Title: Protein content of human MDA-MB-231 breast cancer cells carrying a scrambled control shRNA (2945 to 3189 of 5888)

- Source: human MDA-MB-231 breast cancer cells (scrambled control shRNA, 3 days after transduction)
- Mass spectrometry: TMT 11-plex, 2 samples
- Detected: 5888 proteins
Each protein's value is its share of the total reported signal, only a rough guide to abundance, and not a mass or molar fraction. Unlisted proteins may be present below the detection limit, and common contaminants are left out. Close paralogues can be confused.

- Protein TASOR (TASOR) [Q9UK61]  58 ppm
- Membrane-associated progesterone receptor component 2 (PGRMC2) [O15173]  58 ppm
- Calcium homeostasis endoplasmic reticulum protein (CHERP) [Q8IWX8]  58 ppm
- Signal peptide peptidase (HM13) [Q8TCT9]  58 ppm
- Tax1-binding protein 3 (TAX1BP3) [O14907]  58 ppm
- DNA mismatch repair protein Mlh1 (MLH1) [P40692]  58 ppm
- Protein FAM76B (FAM76B) [Q5HYJ3]  58 ppm
- Deaminated glutathione amidase (NIT1) [Q86X76]  58 ppm
- Casein kinase I isoform alpha (CSNK1A1) [P48729]  58 ppm
- Probable ribosome biogenesis protein RLP24 (RSL24D1) [Q9UHA3]  58 ppm
- Plasminogen activator inhibitor 1 (SERPINE1) [P05121]  58 ppm
- AP-1 complex subunit mu-2 (AP1M2) [Q9Y6Q5]  58 ppm
- Complex III assembly factor LYRM7 (LYRM7) [Q5U5X0]  58 ppm
- Phosphatidylinositol 4-kinase type 2-alpha (PI4K2A) [Q9BTU6]  58 ppm
- Angiomotin-like protein 2 (AMOTL2) [Q9Y2J4]  57 ppm
- G patch domain-containing protein 4 (GPATCH4) [Q5T3I0]  57 ppm
- Epidermal growth factor receptor kinase substrate 8-like protein 1 (EPS8L1) [Q8TE68]  57 ppm
- CDK-activating kinase assembly factor MAT1 (MNAT1) [P51948]  57 ppm
- High mobility group protein 20A (HMG20A) [Q9NP66]  57 ppm
- Phosphatidylinositol 3,4,5-trisphosphate 3-phosphatase and dual-specificity protein phosphatase PTEN (PTEN) [P60484]  57 ppm
- Striatin-4 (STRN4) [Q9NRL3]  57 ppm
- Mitogen-activated protein kinase kinase kinase 7 (MAP3K7) [O43318]  57 ppm
- Golgin subfamily A member 1 (GOLGA1) [Q92805]  57 ppm
- Torsin-1A-interacting protein 2 (TOR1AIP2) [Q8NFQ8]  57 ppm
- Calmodulin-regulated spectrin-associated protein 1 (CAMSAP1) [Q5T5Y3]  57 ppm
- Protein TANC2 (TANC2) [Q9HCD6]  57 ppm
- Nucleoredoxin (NXN) [Q6DKJ4]  57 ppm
- Prolow-density lipoprotein receptor-related protein 1 (LRP1) [Q07954]  56 ppm
- Nuclear factor of activated T-cells, cytoplasmic 2 (NFATC2) [Q13469]  56 ppm
- Zinc finger protein 330 (ZNF330) [Q9Y3S2]  56 ppm
- Tripeptidyl-peptidase 1 (TPP1) [O14773]  56 ppm
- Histamine N-methyltransferase (HNMT) [P50135]  56 ppm
- Structural maintenance of chromosomes protein 6 (SMC6) [Q96SB8]  56 ppm
- THO complex subunit 5 (THOC5) [Q13769]  56 ppm
- Importin subunit alpha-5 (KPNA1) [P52294]  56 ppm
- Polypyrimidine tract-binding protein 3 (PTBP3) [O95758]  56 ppm
- Ubiquitin-conjugating enzyme E2 D3 (UBE2D3) [P61077]  56 ppm, detected in 1 of 2
- Neuroplastin (NPTN) [Q9Y639]  56 ppm
- Ran-binding protein 9 (RANBP9) [Q96S59]  56 ppm
- Cyclin-K (CCNK) [O75909]  56 ppm
- TBC1 domain family member 5 (TBC1D5) [Q92609]  56 ppm
- tRNA (guanine(6)-N(2))-methyltransferase THUMP3 (THUMPD3) [Q9BV44]  56 ppm
- Deoxyhypusine hydroxylase (DOHH) [Q9BU89]  56 ppm
- Reactive oxygen species modulator 1 (ROMO1) [P60602]  56 ppm
- Protein transport protein Sec61 subunit beta (SEC61B) [P60468]  56 ppm
- DnaJ homolog subfamily C member 1 (DNAJC1) [Q96KC8]  56 ppm
- Charged multivesicular body protein 7 (CHMP7) [Q8WUX9]  56 ppm
- Anterior gradient protein 2 homolog (AGR2) [O95994]  56 ppm
- Polyglutamine-binding protein 1 (PQBP1) [O60828]  56 ppm
- Peroxiredoxin-like 2A (PRXL2A) [Q9BRX8]  56 ppm
- Pleckstrin homology domain-containing family A member 7 (PLEKHA7) [Q6IQ23]  56 ppm
- [F-actin]-monooxygenase MICAL2 (MICAL2) [O94851]  55 ppm
- Dynactin subunit 5 (DCTN5) [Q9BTE1]  55 ppm
- Angio-associated migratory cell protein (AAMP) [Q13685]  55 ppm
- FUN14 domain-containing protein 2 (FUNDC2) [Q9BWH2]  55 ppm
- Methyl-CpG-binding domain protein 1 (MBD1) [Q9UIS9]  55 ppm
- Sharpin (SHARPIN) [Q9H0F6]  55 ppm
- Ras-related protein Rab-8B (RAB8B) [Q92930]  55 ppm
- Small ribosomal subunit protein uS2m (MRPS2) [Q9Y399]  55 ppm
- Myelin basic protein (MBP) [P02686]  55 ppm
- MAP/microtubule affinity-regulating kinase 3 (MARK3) [P27448]  55 ppm
- Mitochondrial import inner membrane translocase subunit Tim10 B (TIMM10B) [Q9Y5J6]  55 ppm
- Cytochrome c oxidase assembly factor 3 homolog, mitochondrial (COA3) [Q9Y2R0]  55 ppm
- Sialidase-1 (NEU1) [Q99519]  55 ppm
- Disks large homolog 5 (DLG5) [Q8TDM6]  55 ppm
- Neutral amino acid transporter B(0) (SLC1A5) [Q15758]  55 ppm
- Nucleolar protein 6 (NOL6) [Q9H6R4]  55 ppm
- COX assembly mitochondrial protein homolog (CMC1) [Q7Z7K0]  55 ppm
- Ribosome biogenesis protein SLX9 homolog (SLX9) [Q9NSI2]  55 ppm
- NADH dehydrogenase [ubiquinone] 1 beta subcomplex subunit 3 (NDUFB3) [O43676]  55 ppm
- Threonylcarbamoyl-AMP synthase (YRDC) [Q86U90]  55 ppm
- Dimethyladenosine transferase (DIMT1) [Q9UNQ2]  55 ppm
- Thyroid receptor-interacting protein 6 (TRIP6) [Q15654]  55 ppm
- Golgin subfamily A member 5 (GOLGA5) [Q8TBA6]  55 ppm
- Mitochondrial import receptor subunit TOM22 homolog (TOMM22) [Q9NS69]  55 ppm
- Phosphopantothenate--cysteine ligase (PPCS) [Q9HAB8]  55 ppm
- Deoxynucleotidyltransferase terminal-interacting protein 1 (DNTTIP1) [Q9H147]  55 ppm
- DNA-3-methyladenine glycosylase (MPG) [P29372]  55 ppm
- Armadillo repeat-containing X-linked protein 1 (ARMCX1) [Q9P291]  55 ppm
- Ensconsin (MAP7) [Q14244]  55 ppm
- Protein phosphatase inhibitor 2 (PPP1R2) [P41236]  55 ppm
- Small ribosomal subunit protein mS40 (MRPS18B) [Q9Y676]  55 ppm
- Protein PRRC2B (PRRC2B) [Q5JSZ5]  55 ppm
- Aurora kinase A (AURKA) [O14965]  55 ppm
- Apoptosis-stimulating of p53 protein 2 (TP53BP2) [Q13625]  55 ppm
- CCR4-NOT transcription complex subunit 10 (CNOT10) [Q9H9A5]  55 ppm
- Dual specificity protein phosphatase 12 (DUSP12) [Q9UNI6]  55 ppm
- Glutamate--cysteine ligase catalytic subunit (GCLC) [P48506]  55 ppm
- Serine hydroxymethyltransferase, cytosolic (SHMT1) [P34896]  55 ppm
- MOB kinase activator 1B (MOB1B) [Q7L9L4]  54 ppm
- Eukaryotic translation initiation factor 4E type 2 (EIF4E2) [O60573]  54 ppm
- Serine/threonine-protein kinase 38 (STK38) [Q15208]  54 ppm
- IST1 homolog (IST1) [P53990]  54 ppm
- Inosine-5'-monophosphate dehydrogenase 1 (IMPDH1) [P20839]  54 ppm
- RNA polymerase-associated protein CTR9 homolog (CTR9) [Q6PD62]  54 ppm
- Protein Spindly (SPDL1) [Q96EA4]  54 ppm
- N-alpha-acetyltransferase 25, NatB auxiliary subunit (NAA25) [Q14CX7]  54 ppm
- Calcineurin B homologous protein 1 (CHP1) [Q99653]  54 ppm
- Platelet-derived growth factor receptor beta (PDGFRB) [P09619]  54 ppm
- [Pyruvate dehydrogenase [acetyl-transferring]]-phosphatase 1, mitochondrial (PDP1) [Q9P0J1]  54 ppm
- Sperm-associated antigen 7 (SPAG7) [O75391]  54 ppm
- Serine/threonine-protein kinase TBK1 (TBK1) [Q9UHD2]  54 ppm
- Guanine nucleotide-binding protein G(I)/G(S)/G(T) subunit beta-2 (GNB2) [P62879]  54 ppm
- NADH dehydrogenase [ubiquinone] 1 subunit C2 (NDUFC2) [O95298]  54 ppm
- Mammalian ependymin-related protein 1 (EPDR1) [Q9UM22]  54 ppm
- Phosphatidylinositol 5-phosphate 4-kinase type-2 gamma (PIP4K2C) [Q8TBX8]  54 ppm
- Cytochrome c oxidase subunit 2 (MT-CO2) [P00403]  54 ppm
- BRISC complex subunit Abraxas 2 (ABRAXAS2) [Q15018]  54 ppm
- Leupaxin (LPXN) [O60711]  54 ppm
- Guanine nucleotide-binding protein-like 1 (GNL1) [P36915]  54 ppm
- Protein SCO1 homolog, mitochondrial (SCO1) [O75880]  54 ppm
- NADH dehydrogenase [ubiquinone] iron-sulfur protein 5 (NDUFS5) [O43920]  54 ppm
- Nidogen-1 (NID1) [P14543]  54 ppm, detected in 1 of 2
- 1-phosphatidylinositol 4,5-bisphosphate phosphodiesterase delta-1 (PLCD1) [P51178]  54 ppm
- Centrosomal protein of 97 kDa (CEP97) [Q8IW35]  54 ppm
- Centromere protein C (CENPC) [Q03188]  54 ppm
- Exocyst complex component 4 (EXOC4) [Q96A65]  54 ppm
- Cytochrome c oxidase subunit 7C, mitochondrial (COX7C) [P15954]  54 ppm
- CCN family member 2 (CCN2) [P29279]  53 ppm
- Uridine phosphorylase 1 (UPP1) [Q16831]  53 ppm
- Structural maintenance of chromosomes protein 5 (SMC5) [Q8IY18]  53 ppm
- Retinoblastoma-like protein 1 (RBL1) [P28749]  53 ppm
- Protein IWS1 homolog (IWS1) [Q96ST2]  53 ppm
- Retinol-binding protein 1 (RBP1) [P09455]  53 ppm
- Armadillo repeat-containing protein 1 (ARMC1) [Q9NVT9]  53 ppm
- Aftiphilin (AFTPH) [Q6ULP2]  53 ppm
- Mitochondrial Rho GTPase 2 (RHOT2) [Q8IXI1]  53 ppm
- Mitochondrial glutamate carrier 1 (SLC25A22) [Q9H936]  53 ppm
- Large ribosomal subunit protein bL33m (MRPL33) [O75394]  53 ppm
- U3 small nucleolar RNA-associated protein 15 homolog (UTP15) [Q8TED0]  53 ppm
- Junctional adhesion molecule A (F11R) [Q9Y624]  53 ppm
- ATP-dependent RNA helicase DHX8 (DHX8) [Q14562]  53 ppm
- Gamma-tubulin complex component 2 (TUBGCP2) [Q9BSJ2]  53 ppm
- FAD-dependent oxidoreductase domain-containing protein 1 (FOXRED1) [Q96CU9]  53 ppm
- Cyclin-G-associated kinase (GAK) [O14976]  53 ppm
- Methionine-R-sulfoxide reductase B2, mitochondrial (MSRB2) [Q9Y3D2]  53 ppm
- E3 ubiquitin-protein ligase TRIM47 (TRIM47) [Q96LD4]  53 ppm
- Polymerase delta-interacting protein 2 (POLDIP2) [Q9Y2S7]  53 ppm
- GTPase NRas (NRAS) [P01111]  53 ppm
- Aladin (AAAS) [Q9NRG9]  53 ppm
- Regulator of microtubule dynamics protein 3 (RMDN3) [Q96TC7]  53 ppm
- Breast cancer anti-estrogen resistance protein 1 (BCAR1) [P56945]  53 ppm
- Peflin (PEF1) [Q9UBV8]  53 ppm
- Retinoic acid-induced protein 1 (RAI1) [Q7Z5J4]  53 ppm
- Protein NipSnap homolog 1 (NIPSNAP1) [Q9BPW8]  53 ppm
- Charged multivesicular body protein 4a (CHMP4A) [Q9BY43]  53 ppm
- Protein transport protein Sec23B (SEC23B) [Q15437]  52 ppm
- Hamartin (TSC1) [Q92574]  52 ppm
- Translation initiation factor eIF2B subunit epsilon (EIF2B5) [Q13144]  52 ppm
- BMP-2-inducible protein kinase (BMP2K) [Q9NSY1]  52 ppm
- Cytochrome c oxidase subunit 7A2-like, mitochondrial (COX7A2L) [O14548]  52 ppm
- Phosphorylated adapter RNA export protein (PHAX) [Q9H814]  52 ppm
- 3'-5' exoribonuclease 1 (ERI1) [Q8IV48]  52 ppm
- Small ubiquitin-related modifier 3 (SUMO3) [P55854]  52 ppm
- Glycogen debranching enzyme (AGL) [P35573]  52 ppm
- Tissue-type plasminogen activator (PLAT) [P00750]  52 ppm
- U6 snRNA-associated Sm-like protein LSm8 (LSM8) [O95777]  52 ppm
- Mitochondrial carrier homolog 2 (MTCH2) [Q9Y6C9]  52 ppm
- Cysteine-rich motor neuron 1 protein (CRIM1) [Q9NZV1]  52 ppm
- Bifunctional coenzyme A synthase (COASY) [Q13057]  52 ppm
- Glycogen [starch] synthase, muscle (GYS1) [P13807]  52 ppm
- Cyclin-dependent kinase 4 inhibitor B (CDKN2B) [P42772]  52 ppm
- WD repeat-containing protein 18 (WDR18) [Q9BV38]  52 ppm
- Serine/threonine-protein phosphatase 4 regulatory subunit 3A (PPP4R3A) [Q6IN85]  52 ppm
- Protein SDA1 homolog (SDAD1) [Q9NVU7]  52 ppm
- Phytanoyl-CoA dioxygenase domain-containing protein 1 (PHYHD1) [Q5SRE7]  52 ppm
- Leucine-rich repeat-containing protein 57 (LRRC57) [Q8N9N7]  52 ppm
- Cytosolic purine 5'-nucleotidase (NT5C2) [P49902]  52 ppm
- Golgi-resident adenosine 3',5'-bisphosphate 3'-phosphatase (BPNT2) [Q9NX62]  52 ppm
- Nucleoporin Nup43 (NUP43) [Q8NFH3]  52 ppm
- E3 ubiquitin-protein ligase Midline-1 (MID1) [O15344]  52 ppm
- NTF2-related export protein 1 (NXT1) [Q9UKK6]  52 ppm
- MAP kinase-activated protein kinase 3 (MAPKAPK3) [Q16644]  52 ppm
- Small ribosomal subunit protein mS34 (MRPS34) [P82930]  51 ppm
- Exosome complex component RRP46 (EXOSC5) [Q9NQT4]  51 ppm
- Male-enhanced antigen 1 (MEA1) [Q16626]  51 ppm
- Paired box protein Pax-3 (PAX3) [P23760]  51 ppm
- Glucocorticoid receptor (NR3C1) [P04150]  51 ppm
- ADP-ribosylation factor 3 (ARF3) [P61204]  51 ppm
- HCLS1-binding protein 3 (HS1BP3) [Q53T59]  51 ppm
- E3 ubiquitin-protein ligase RNF113A (RNF113A) [O15541]  51 ppm
- Large ribosomal subunit protein mL66 (MRPS18A) [Q9NVS2]  51 ppm
- Ribose-phosphate pyrophosphokinase 2 (PRPS2) [P11908]  51 ppm
- Transcription factor E2F1 (E2F1) [Q01094]  51 ppm
- Ferrochelatase, mitochondrial (FECH) [P22830]  51 ppm
- Kinesin-like protein KIF3A (KIF3A) [Q9Y496]  51 ppm
- Coiled-coil domain-containing protein 25 (CCDC25) [Q86WR0]  51 ppm
- Tyrosine-protein kinase receptor UFO (AXL) [P30530]  51 ppm
- Microtubule nucleation factor SSNA1 (SSNA1) [O43805]  51 ppm
- Retinoblastoma-like protein 2 (RBL2) [Q08999]  51 ppm
- Importin subunit alpha-4 (KPNA3) [O00505]  51 ppm
- Monocarboxylate transporter 4 (SLC16A3) [O15427]  51 ppm
- Splicing factor, arginine/serine-rich 19 (SCAF1) [Q9H7N4]  51 ppm
- Plasma membrane calcium-transporting ATPase 1 (ATP2B1) [P20020]  51 ppm
- Endoplasmic reticulum junction formation protein lunapark (LNPK) [Q9C0E8]  51 ppm
- Vacuolar protein sorting-associated protein 33A (VPS33A) [Q96AX1]  51 ppm
- Mothers against decapentaplegic homolog 2 (SMAD2) [Q15796]  51 ppm
- sn-1-specific diacylglycerol lipase ABHD11 (ABHD11) [Q8NFV4]  51 ppm
- Normal mucosa of esophagus-specific gene 1 protein (NMES1) [Q9C002]  51 ppm
- NF-kappa-B inhibitor-interacting Ras-like protein 2 (NKIRAS2) [Q9NYR9]  51 ppm
- Activating signal cointegrator 1 complex subunit 3 (ASCC3) [Q8N3C0]  50 ppm
- Thiosulfate:glutathione sulfurtransferase (TSTD1) [Q8NFU3]  50 ppm
- Tetratricopeptide repeat protein 4 (TTC4) [O95801]  50 ppm
- Estradiol 17-beta-dehydrogenase 11 (HSD17B11) [Q8NBQ5]  50 ppm
- DENN domain-containing protein 4C (DENND4C) [Q5VZ89]  50 ppm
- N-acetyl-D-glucosamine kinase (NAGK) [Q9UJ70]  50 ppm
- Target of Myb1 membrane trafficking protein (TOM1) [O60784]  50 ppm
- Centromere-associated protein E (CENPE) [Q02224]  50 ppm
- Transmembrane protein 43 (TMEM43) [Q9BTV4]  50 ppm
- Membrane cofactor protein (CD46) [P15529]  50 ppm
- HLA class II histocompatibility antigen gamma chain (CD74) [P04233]  50 ppm
- Fructosamine-3-kinase (FN3K) [Q9H479]  50 ppm
- AP-3 complex subunit delta-1 (AP3D1) [O14617]  50 ppm
- Fos-related antigen 1 (FOSL1) [P15407]  50 ppm
- Lysophosphatidic acid phosphatase type 6 (ACP6) [Q9NPH0]  50 ppm
- Decreased expression in renal and prostate cancer protein (DERPC) [P0CG12]  50 ppm
- Arpin (ARPIN) [Q7Z6K5]  50 ppm
- Bromodomain-containing protein 8 (BRD8) [Q9H0E9]  50 ppm
- 72 kDa type IV collagenase (MMP2) [P08253]  50 ppm
- DNA replication complex GINS protein PSF3 (GINS3) [Q9BRX5]  50 ppm
- Ribosomal protein S6 kinase alpha-3 (RPS6KA3) [P51812]  50 ppm
- Ras-related protein Rab-22A (RAB22A) [Q9UL26]  50 ppm
- RNA-binding motif, single-stranded-interacting protein 1 (RBMS1) [P29558]  50 ppm
- Regulator of nonsense transcripts 3B (UPF3B) [Q9BZI7]  50 ppm
- Oxidation resistance protein 1 (OXR1) [Q8N573]  49 ppm
- Nibrin (NBN) [O60934]  49 ppm
- Disco-interacting protein 2 homolog B (DIP2B) [Q9P265]  49 ppm
- Zinc-alpha-2-glycoprotein (AZGP1) [P25311]  49 ppm
- L-2-hydroxyglutarate dehydrogenase, mitochondrial (L2HGDH) [Q9H9P8]  49 ppm
- Translocon-associated protein subunit gamma (SSR3) [Q9UNL2]  49 ppm
- Tensin-4 (TNS4) [Q8IZW8]  49 ppm
- E3 ubiquitin-protein ligase ZNF598 (ZNF598) [Q86UK7]  49 ppm
- Rhotekin (RTKN) [Q9BST9]  49 ppm
- Transcription factor JunD (JUND) [P17535]  49 ppm
- Ribosome biogenesis protein NSA2 homolog (NSA2) [O95478]  49 ppm
- ATP synthase F(0) complex subunit f, mitochondrial (ATP5MF) [P56134]  49 ppm
- Peptidyl-prolyl cis-trans isomerase FKBP10 (FKBP10) [Q96AY3]  49 ppm
- AP-1 complex subunit sigma-1A (AP1S1) [P61966]  49 ppm
- Carbonic anhydrase 9 (CA9) [Q16790]  49 ppm
- Zinc finger protein 22 (ZNF22) [P17026]  49 ppm
- Deubiquitinase OTUD6B (OTUD6B) [Q8N6M0]  49 ppm
- Tricarboxylate transport protein, mitochondrial (SLC25A1) [P53007]  49 ppm
- DNA replication complex GINS protein SLD5 (GINS4) [Q9BRT9]  49 ppm
- SH3 domain-binding protein 4 (SH3BP4) [Q9P0V3]  49 ppm
- Exocyst complex component 5 (EXOC5) [O00471]  49 ppm